## Danio rerio Acetylserotonin O-methyltransferase-like (asmtl)

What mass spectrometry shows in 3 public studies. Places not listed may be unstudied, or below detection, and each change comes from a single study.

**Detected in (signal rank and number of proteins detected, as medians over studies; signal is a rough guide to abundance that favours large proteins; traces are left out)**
- liver — no. 1600 of 5200 (1 study)
- PAC2 cells — no. 3200 of 6400 (1 study)
- larval trunk — no. 3900 of 6800 (1 study)